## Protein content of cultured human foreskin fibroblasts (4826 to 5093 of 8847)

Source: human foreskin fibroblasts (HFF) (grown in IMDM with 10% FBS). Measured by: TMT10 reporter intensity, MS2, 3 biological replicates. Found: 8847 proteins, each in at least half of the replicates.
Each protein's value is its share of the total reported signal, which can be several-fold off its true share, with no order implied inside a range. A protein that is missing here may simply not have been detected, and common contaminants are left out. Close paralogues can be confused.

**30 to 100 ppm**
{"Gene": "A1BG", "Protein name": "Alpha-1B-glycoprotein"}
{"Gene": "ABCB10", "Protein name": "ATP-binding cassette sub-family B member 10, mitochondrial"}
{"Gene": "ABCC4", "Protein name": "ATP-binding cassette sub-family C member 4"}
{"Gene": "ABCG2", "Protein name": "Broad substrate specificity ATP-binding cassette transporter ABCG2"}
{"Gene": "ABL1", "Protein name": "Tyrosine-protein kinase ABL1"}
{"Gene": "ACOT13", "Protein name": "Acyl-coenzyme A thioesterase 13"}
{"Gene": "ADISSP", "Protein name": "Adipose-secreted signaling protein"}
{"Gene": "AGPAT1", "Protein name": "1-acyl-sn-glycerol-3-phosphate acyltransferase alpha"}
{"Gene": "ALDH1L1", "Protein name": "Cytosolic 10-formyltetrahydrofolate dehydrogenase"}
{"Gene": "ALG5", "Protein name": "Dolichyl-phosphate beta-glucosyltransferase"}
{"Gene": "AMOT", "Protein name": "Angiomotin"}
{"Gene": "ANKIB1", "Protein name": "Ankyrin repeat and IBR domain-containing protein 1"}
{"Gene": "AP5Z1", "Protein name": "AP-5 complex subunit zeta-1"}
{"Gene": "ARHGEF5", "Protein name": "Rho guanine nucleotide exchange factor 5"}
{"Gene": "ATG4C", "Protein name": "Cysteine protease ATG4C"}
{"Gene": "BAG1", "Protein name": "BAG family molecular chaperone regulator 1"}
{"Gene": "BAZ2B", "Protein name": "Bromodomain adjacent to zinc finger domain protein 2B"}
{"Gene": "BCAT2", "Protein name": "Branched-chain-amino-acid aminotransferase, mitochondrial"}
{"Gene": "BLOC1S6", "Protein name": "Biogenesis of lysosome-related organelles complex 1 subunit 6"}
{"Gene": "BOLA3", "Protein name": "BolA-like protein 3"}
{"Gene": "BRD8", "Protein name": "Bromodomain-containing protein 8"}
{"Gene": "C11orf54", "Protein name": "Ester hydrolase C11orf54"}
{"Gene": "C8orf33", "Protein name": "UPF0488 protein C8orf33"}
{"Gene": "CA12", "Protein name": "Carbonic anhydrase 12"}
{"Gene": "CALB2", "Protein name": "Calretinin"}
{"Gene": "CAMKK2", "Protein name": "Calcium/calmodulin-dependent protein kinase kinase 2"}
{"Gene": "CARMIL2", "Protein name": "Capping protein, Arp2/3 and myosin-I linker protein 2"}
{"Gene": "CCDC8", "Protein name": "Coiled-coil domain-containing protein 8"}
{"Gene": "CD46", "Protein name": "Membrane cofactor protein"}
{"Gene": "CDC34", "Protein name": "Ubiquitin-conjugating enzyme E2 R1"}
{"Gene": "CDC7", "Protein name": "Cell division cycle 7-related protein kinase"}
{"Gene": "CDCP1", "Protein name": "CUB domain-containing protein 1"}
{"Gene": "CDK4", "Protein name": "Cyclin-dependent kinase 4"}
{"Gene": "CENPB", "Protein name": "Major centromere autoantigen B"}
{"Gene": "CENPV", "Protein name": "Centromere protein V"}
{"Gene": "CEP41", "Protein name": "Centrosomal protein of 41 kDa"}
{"Gene": "CEP85", "Protein name": "Centrosomal protein of 85 kDa"}
{"Gene": "CERCAM", "Protein name": "Inactive glycosyltransferase 25 family member 3"}
{"Gene": "CERS2", "Protein name": "Ceramide synthase 2"}
{"Gene": "CHKA", "Protein name": "Choline kinase alpha"}
{"Gene": "CHST14", "Protein name": "Carbohydrate sulfotransferase 14"}
{"Gene": "CLSPN", "Protein name": "Claspin"}
{"Gene": "COL4A1", "Protein name": "Collagen alpha-1(IV) chain"}
{"Gene": "COMMD2", "Protein name": "COMM domain-containing protein 2"}
{"Gene": "COMMD8", "Protein name": "COMM domain-containing protein 8"}
{"Gene": "CROT", "Protein name": "Peroxisomal carnitine O-octanoyltransferase"}
{"Gene": "CRYBG3", "Protein name": "Very large A-kinase anchor protein"}
{"Gene": "CXXC1", "Protein name": "CXXC-type zinc finger protein 1"}
{"Gene": "CYCS", "Protein name": "Cytochrome c"}
{"Gene": "CYFIP2", "Protein name": "Cytoplasmic FMR1-interacting protein 2"}
{"Gene": "CYP11A1", "Protein name": "Cholesterol side-chain cleavage enzyme, mitochondrial"}
{"Gene": "DCP1B", "Protein name": "mRNA-decapping enzyme 1B"}
{"Gene": "DDX28", "Protein name": "Probable ATP-dependent RNA helicase DDX28"}
{"Gene": "DHX32", "Protein name": "Putative pre-mRNA-splicing factor ATP-dependent RNA helicase DHX32"}
{"Gene": "DNAAF2", "Protein name": "Protein kintoun"}
{"Gene": "DNAJC25", "Protein name": "DnaJ homolog subfamily C member 25"}
{"Gene": "DNAJC5", "Protein name": "DnaJ homolog subfamily C member 5"}
{"Gene": "DNM3", "Protein name": "Dynamin-3"}
{"Gene": "DNTTIP1", "Protein name": "Deoxynucleotidyltransferase terminal-interacting protein 1"}
{"Gene": "DPF2", "Protein name": "Zinc finger protein ubi-d4"}
{"Gene": "DPH1", "Protein name": "2-(3-amino-3-carboxypropyl)histidine synthase subunit 1"}
{"Gene": "DPH6", "Protein name": "Diphthine--ammonia ligase"}
{"Gene": "DSE", "Protein name": "Dermatan-sulfate epimerase"}
{"Gene": "DUSP12", "Protein name": "Dual specificity protein phosphatase 12"}
{"Gene": "DUSP23", "Protein name": "Dual specificity protein phosphatase 23"}
{"Gene": "EARS2", "Protein name": "Nondiscriminating glutamyl-tRNA synthetase EARS2, mitochondrial"}
{"Gene": "EFEMP1", "Protein name": "EGF-containing fibulin-like extracellular matrix protein 1"}
{"Gene": "EMB", "Protein name": "Embigin"}
{"Gene": "FAM169A", "Protein name": "Soluble lamin-associated protein of 75 kDa"}
{"Gene": "FAM177A1", "Protein name": "Protein FAM177A1"}
{"Gene": "FAM83B", "Protein name": "Protein FAM83B"}
{"Gene": "FARP2", "Protein name": "FERM, ARHGEF and pleckstrin domain-containing protein 2"}
{"Gene": "FARS2", "Protein name": "Phenylalanine--tRNA ligase, mitochondrial"}
{"Gene": "FBXO28", "Protein name": "F-box only protein 28"}
{"Gene": "FBXO3", "Protein name": "F-box only protein 3"}
{"Gene": "FEZ2", "Protein name": "Fasciculation and elongation protein zeta-2"}
{"Gene": "FZD7", "Protein name": "Frizzled-7"}
{"Gene": "G6PC3", "Protein name": "Glucose-6-phosphatase 3"}
{"Gene": "GABARAPL1", "Protein name": "Gamma-aminobutyric acid receptor-associated protein-like 1"}
{"Gene": "GATAD1", "Protein name": "GATA zinc finger domain-containing protein 1"}
{"Gene": "GCA", "Protein name": "Grancalcin"}
{"Gene": "GCSH", "Protein name": "Glycine cleavage system H protein, mitochondrial"}
{"Gene": "GET4", "Protein name": "Golgi to ER traffic protein 4 homolog"}
{"Gene": "GGA3", "Protein name": "ADP-ribosylation factor-binding protein GGA3"}
{"Gene": "GID4", "Protein name": "Glucose-induced degradation protein 4 homolog"}
{"Gene": "GNA12", "Protein name": "Guanine nucleotide-binding protein subunit alpha-12"}
{"Gene": "GPD1L", "Protein name": "Glycerol-3-phosphate dehydrogenase 1-like protein"}
{"Gene": "GTF2E1", "Protein name": "General transcription factor IIE subunit 1"}
{"Gene": "GTF3C5", "Protein name": "General transcription factor 3C polypeptide 5"}
{"Gene": "HACD2", "Protein name": "Very-long-chain (3R)-3-hydroxyacyl-CoA dehydratase 2"}
{"Gene": "HCCS", "Protein name": "Holocytochrome c-type synthase"}
{"Gene": "HEATR6", "Protein name": "HEAT repeat-containing protein 6"}
{"Gene": "HECTD4", "Protein name": "Probable E3 ubiquitin-protein ligase HECTD4"}
{"Gene": "HIC2", "Protein name": "Hypermethylated in cancer 2 protein"}
{"Gene": "HOOK1", "Protein name": "Protein Hook homolog 1"}
{"Gene": "HPS5", "Protein name": "BLOC-2 complex member HPS5"}
{"Gene": "IFT140", "Protein name": "Intraflagellar transport protein 140 homolog"}
{"Gene": "IFT172", "Protein name": "Intraflagellar transport protein 172 homolog"}
{"Gene": "IFT74", "Protein name": "Intraflagellar transport protein 74 homolog"}
{"Gene": "IPO13", "Protein name": "Importin-13"}
{"Gene": "IRF3", "Protein name": "Interferon regulatory factor 3"}
{"Gene": "ITGA4", "Protein name": "Integrin alpha-4"}
{"Gene": "ITGB4", "Protein name": "Integrin beta-4"}
{"Gene": "ITM2C", "Protein name": "Integral membrane protein 2C"}
{"Gene": "KAT8", "Protein name": "Histone acetyltransferase KAT8"}
{"Gene": "KCTD12", "Protein name": "BTB/POZ domain-containing protein KCTD12"}
{"Gene": "KCTD3", "Protein name": "BTB/POZ domain-containing protein KCTD3"}
{"Gene": "KHDC4", "Protein name": "KH homology domain-containing protein 4"}
{"Gene": "KHDRBS3", "Protein name": "KH domain-containing, RNA-binding, signal transduction-associated protein 3"}
{"Gene": "KLHDC4", "Protein name": "Kelch domain-containing protein 4"}
{"Gene": "KMT2C", "Protein name": "Histone-lysine N-methyltransferase 2C"}
{"Gene": "LAMTOR2", "Protein name": "Ragulator complex protein LAMTOR2"}
{"Gene": "LGALSL", "Protein name": "Galectin-related protein"}
{"Gene": "LPCAT3", "Protein name": "Lysophospholipid acyltransferase 5"}
{"Gene": "LRIF1", "Protein name": "Ligand-dependent nuclear receptor-interacting factor 1"}
{"Gene": "MADD", "Protein name": "MAP kinase-activating death domain protein"}
{"Gene": "MAK16", "Protein name": "Protein MAK16 homolog"}
{"Gene": "MCAT", "Protein name": "Malonyl-CoA-acyl carrier protein transacylase, mitochondrial"}
{"Gene": "MCRS1", "Protein name": "Microspherule protein 1"}
{"Gene": "MED13L", "Protein name": "Mediator of RNA polymerase II transcription subunit 13-like"}
{"Gene": "MED27", "Protein name": "Mediator of RNA polymerase II transcription subunit 27"}
{"Gene": "MED29", "Protein name": "Mediator of RNA polymerase II transcription subunit 29"}
{"Gene": "METTL1", "Protein name": "tRNA (guanine-N(7)-)-methyltransferase"}
{"Gene": "MICU2", "Protein name": "Calcium uptake protein 2, mitochondrial"}
{"Gene": "MIER1", "Protein name": "Mesoderm induction early response protein 1"}
{"Gene": "MOCS2", "Protein name": "Molybdopterin synthase catalytic subunit"}
{"Gene": "MRM3", "Protein name": "rRNA methyltransferase 3, mitochondrial"}
{"Gene": "MRPL4", "Protein name": "Large ribosomal subunit protein uL4m"}
{"Gene": "MRPL40", "Protein name": "Large ribosomal subunit protein mL40"}
{"Gene": "MRPS17", "Protein name": "Small ribosomal subunit protein uS17m"}
{"Gene": "MRPS34", "Protein name": "Small ribosomal subunit protein mS34"}
{"Gene": "MSI2", "Protein name": "RNA-binding protein Musashi homolog 2"}
{"Gene": "MTHFR", "Protein name": "Methylenetetrahydrofolate reductase (NADPH)"}
{"Gene": "MTMR10", "Protein name": "Myotubularin-related protein 10"}
{"Gene": "MYH11", "Protein name": "Myosin-11"}
{"Gene": "MYO9A", "Protein name": "Unconventional myosin-IXa"}
{"Gene": "N4BP2", "Protein name": "NEDD4-binding protein 2"}
{"Gene": "NAGLU", "Protein name": "Alpha-N-acetylglucosaminidase"}
{"Gene": "NDUFA11", "Protein name": "NADH dehydrogenase [ubiquinone] 1 alpha subcomplex subunit 11"}
{"Gene": "NDUFS6", "Protein name": "NADH dehydrogenase [ubiquinone] iron-sulfur protein 6, mitochondrial"}
{"Gene": "NDUFS8", "Protein name": "NADH dehydrogenase [ubiquinone] iron-sulfur protein 8, mitochondrial"}
{"Gene": "NECTIN1", "Protein name": "Nectin-1"}
{"Gene": "NEGR1", "Protein name": "Neuronal growth regulator 1"}
{"Gene": "NEMP1", "Protein name": "Nuclear envelope integral membrane protein 1"}
{"Gene": "NFATC4", "Protein name": "Nuclear factor of activated T-cells, cytoplasmic 4"}
{"Gene": "NGLY1", "Protein name": "Peptide-N(4)-(N-acetyl-beta-glucosaminyl)asparagine amidase"}
{"Gene": "NHEJ1", "Protein name": "Non-homologous end-joining factor 1"}
{"Gene": "NHSL3", "Protein name": "NHS-like protein 3"}
{"Gene": "NKAP", "Protein name": "NF-kappa-B-activating protein"}
{"Gene": "NOA1", "Protein name": "Nitric oxide-associated protein 1"}
{"Gene": "NSUN6", "Protein name": "tRNA (cytosine(72)-C(5))-methyltransferase NSUN6"}
{"Gene": "NUBP2", "Protein name": "Cytosolic Fe-S cluster assembly factor NUBP2"}
{"Gene": "NUDT1", "Protein name": "Oxidized purine nucleoside triphosphate hydrolase"}
{"Gene": "NUDT12", "Protein name": "NAD-capped RNA hydrolase NUDT12"}
{"Gene": "NUP42", "Protein name": "Nucleoporin NUP42"}
{"Gene": "OAS3", "Protein name": "2'-5'-oligoadenylate synthase 3"}
{"Gene": "OXR1", "Protein name": "Oxidation resistance protein 1"}
{"Gene": "PCCB", "Protein name": "Propionyl-CoA carboxylase beta chain, mitochondrial"}
{"Gene": "PDCL", "Protein name": "Phosducin-like protein"}
{"Gene": "PHLDA2", "Protein name": "Pleckstrin homology-like domain family A member 2"}
{"Gene": "PIGG", "Protein name": "GPI ethanolamine phosphate transferase 2, catalytic subunit"}
{"Gene": "PLD2", "Protein name": "Phospholipase D2"}
{"Gene": "PLEKHA2", "Protein name": "Pleckstrin homology domain-containing family A member 2"}
{"Gene": "PLEKHA7", "Protein name": "Pleckstrin homology domain-containing family A member 7"}
{"Gene": "PLS1", "Protein name": "Plastin-1"}
{"Gene": "PLTP", "Protein name": "Phospholipid transfer protein"}
{"Gene": "PMVK", "Protein name": "Phosphomevalonate kinase"}
{"Gene": "PNPO", "Protein name": "Pyridoxine-5'-phosphate oxidase"}
{"Gene": "POLD2", "Protein name": "DNA polymerase delta subunit 2"}
{"Gene": "POLR1D", "Protein name": "DNA-directed RNA polymerases I and III subunit RPAC2"}
{"Gene": "POMP", "Protein name": "Proteasome maturation protein"}
{"Gene": "PPP1R2/PPP1R2B", "Protein name": "Protein phosphatase inhibitor 2"}
{"Gene": "PRKCI", "Protein name": "Protein kinase C iota type"}
{"Gene": "PRPF38A", "Protein name": "Pre-mRNA-splicing factor 38A"}
{"Gene": "PRRX2", "Protein name": "Paired mesoderm homeobox protein 2"}
{"Gene": "PTAR1", "Protein name": "Protein prenyltransferase alpha subunit repeat-containing protein 1"}
{"Gene": "PTBP3", "Protein name": "Polypyrimidine tract-binding protein 3"}
{"Gene": "PTCD1", "Protein name": "Pentatricopeptide repeat-containing protein 1, mitochondrial"}
{"Gene": "PTPN9", "Protein name": "Tyrosine-protein phosphatase non-receptor type 9"}
{"Gene": "PTPRM", "Protein name": "Receptor-type tyrosine-protein phosphatase mu"}
{"Gene": "PTPRZ1", "Protein name": "Receptor-type tyrosine-protein phosphatase zeta"}
{"Gene": "QTRT1", "Protein name": "Queuine tRNA-ribosyltransferase catalytic subunit 1"}
{"Gene": "RAD18", "Protein name": "E3 ubiquitin-protein ligase RAD18"}
{"Gene": "RAPGEF6", "Protein name": "Rap guanine nucleotide exchange factor 6"}
{"Gene": "RASSF8", "Protein name": "Ras association domain-containing protein 8"}
{"Gene": "RBM15B", "Protein name": "Putative RNA-binding protein 15B"}
{"Gene": "RBM38/RBM24", "Protein name": "RNA-binding protein 38"}
{"Gene": "RBP1", "Protein name": "Retinol-binding protein 1"}
{"Gene": "RFT1", "Protein name": "Man(5)GlcNAc(2)-PP-dolichol translocation protein RFT1"}
{"Gene": "RHOB", "Protein name": "Rho-related GTP-binding protein RhoB"}
{"Gene": "RIOX2", "Protein name": "Ribosomal oxygenase 2"}
{"Gene": "RLIG1", "Protein name": "RNA ligase 1"}
{"Gene": "RNASEL", "Protein name": "2-5A-dependent ribonuclease"}
{"Gene": "RNF126", "Protein name": "E3 ubiquitin-protein ligase RNF126"}
{"Gene": "RNF130", "Protein name": "E3 ubiquitin-protein ligase RNF130"}
{"Gene": "ROR2", "Protein name": "Tyrosine-protein kinase transmembrane receptor ROR2"}
{"Gene": "RPS6KC1", "Protein name": "Ribosomal protein S6 kinase delta-1"}
{"Gene": "RSRC1", "Protein name": "Serine/Arginine-related protein 53"}
{"Gene": "RUNX1", "Protein name": "Runt-related transcription factor 1"}
{"Gene": "SAMD4A", "Protein name": "Protein Smaug homolog 1"}
{"Gene": "SCML2", "Protein name": "Sex comb on midleg-like protein 2"}
{"Gene": "SDCCAG8", "Protein name": "Serologically defined colon cancer antigen 8"}
{"Gene": "SDF2L1", "Protein name": "Stromal cell-derived factor 2-like protein 1"}
{"Gene": "SF3B5", "Protein name": "Splicing factor 3B subunit 5"}
{"Gene": "SGSH", "Protein name": "N-sulphoglucosamine sulphohydrolase"}
{"Gene": "SH3BP5L", "Protein name": "SH3 domain-binding protein 5-like"}
{"Gene": "SHANK2", "Protein name": "SH3 and multiple ankyrin repeat domains protein 2"}
{"Gene": "SIGMAR1", "Protein name": "Sigma non-opioid intracellular receptor 1"}
{"Gene": "SIN3B", "Protein name": "Paired amphipathic helix protein Sin3b"}
{"Gene": "SIRT5", "Protein name": "NAD-dependent protein deacylase sirtuin-5, mitochondrial"}
{"Gene": "SKA3", "Protein name": "Spindle and kinetochore-associated protein 3"}
{"Gene": "SLC16A7", "Protein name": "Monocarboxylate transporter 2"}
{"Gene": "SLC39A14", "Protein name": "Metal cation symporter ZIP14"}
{"Gene": "SLC9A7", "Protein name": "Sodium/hydrogen exchanger 7"}
{"Gene": "SLIT2", "Protein name": "Slit homolog 2 protein"}
{"Gene": "SLITRK4", "Protein name": "SLIT and NTRK-like protein 4"}
{"Gene": "SMG9", "Protein name": "Nonsense-mediated mRNA decay factor SMG9"}
{"Gene": "SMPD1", "Protein name": "Sphingomyelin phosphodiesterase"}
{"Gene": "SMYD2", "Protein name": "N-lysine methyltransferase SMYD2"}
{"Gene": "SMYD5", "Protein name": "Protein-lysine N-trimethyltransferase SMYD5"}
{"Gene": "SP110", "Protein name": "Sp110 nuclear body protein"}
{"Gene": "SPAST", "Protein name": "Spastin"}
{"Gene": "STARD13", "Protein name": "StAR-related lipid transfer protein 13"}
{"Gene": "STK35", "Protein name": "Serine/threonine-protein kinase 35"}
{"Gene": "SURF1", "Protein name": "Surfeit locus protein 1"}
{"Gene": "SUZ12", "Protein name": "Polycomb protein SUZ12"}
{"Gene": "TAF1/TAF1L", "Protein name": "Transcription initiation factor TFIID subunit 1"}
{"Gene": "TBC1D24", "Protein name": "TBC1 domain family member 24"}
{"Gene": "TBCK", "Protein name": "TBC domain-containing protein kinase-like protein"}
{"Gene": "TBX2", "Protein name": "T-box transcription factor TBX2"}
{"Gene": "TCEAL3/TCEAL6", "Protein name": "Transcription elongation factor A protein-like 3"}
{"Gene": "TECPR2", "Protein name": "Tectonin beta-propeller repeat-containing protein 2"}
{"Gene": "TERF2", "Protein name": "Telomeric repeat-binding factor 2"}
{"Gene": "TFB1M", "Protein name": "Dimethyladenosine transferase 1, mitochondrial"}
{"Gene": "TIMELESS", "Protein name": "Protein timeless homolog"}
{"Gene": "TIMMDC1", "Protein name": "Complex I assembly factor TIMMDC1, mitochondrial"}
{"Gene": "TMCO1", "Protein name": "Calcium load-activated calcium channel"}
{"Gene": "TMEM30A", "Protein name": "Cell cycle control protein 50A"}
{"Gene": "TMEM70", "Protein name": "Transmembrane protein 70, mitochondrial"}
{"Gene": "TMX4", "Protein name": "Thioredoxin-related transmembrane protein 4"}
{"Gene": "TNS2", "Protein name": "Tensin-2"}
{"Gene": "TP53I11", "Protein name": "Tumor protein p53-inducible protein 11"}
{"Gene": "TPBG", "Protein name": "Trophoblast glycoprotein"}
{"Gene": "TRABD", "Protein name": "TraB domain-containing protein"}
{"Gene": "TRMT13", "Protein name": "tRNA:m(4)X modification enzyme TRM13 homolog"}
{"Gene": "TSC22D2", "Protein name": "TSC22 domain family protein 2"}
{"Gene": "TSPYL1", "Protein name": "Testis-specific Y-encoded-like protein 1"}
{"Gene": "TTC12", "Protein name": "Tetratricopeptide repeat protein 12"}
{"Gene": "TTPAL", "Protein name": "Alpha-tocopherol transfer protein-like"}
{"Gene": "UBE2A", "Protein name": "Ubiquitin-conjugating enzyme E2 A"}
{"Gene": "UBE2T", "Protein name": "Ubiquitin-conjugating enzyme E2 T"}
{"Gene": "UFC1", "Protein name": "Ubiquitin-fold modifier-conjugating enzyme 1"}
{"Gene": "UGCG", "Protein name": "Ceramide glucosyltransferase"}
{"Gene": "UPP1", "Protein name": "Uridine phosphorylase 1"}
{"Gene": "USP22", "Protein name": "Ubiquitin carboxyl-terminal hydrolase 22"}
{"Gene": "VMA12", "Protein name": "Vacuolar ATPase assembly protein VMA12"}
{"Gene": "VPS13D", "Protein name": "Intermembrane lipid transfer protein VPS13D"}
{"Gene": "VWA1", "Protein name": "von Willebrand factor A domain-containing protein 1"}
{"Gene": "WDCP", "Protein name": "WD repeat and coiled-coil-containing protein"}
{"Gene": "WDR74", "Protein name": "WD repeat-containing protein 74"}
{"Gene": "WRNIP1", "Protein name": "ATPase WRNIP1"}
{"Gene": "WWTR1", "Protein name": "WW domain-containing transcription regulator protein 1"}
{"Gene": "XXYLT1", "Protein name": "Xyloside xylosyltransferase 1"}
{"Gene": "ZBTB7A", "Protein name": "Zinc finger and BTB domain-containing protein 7A"}
{"Gene": "ZC3HAV1L", "Protein name": "Zinc finger CCCH-type antiviral protein 1-like"}
{"Gene": "ZNF384", "Protein name": "Zinc finger protein 384"}
{"Gene": "ZNF579", "Protein name": "Zinc finger protein 579"}
{"Gene": "ZSWIM8", "Protein name": "Zinc finger SWIM domain-containing protein 8"}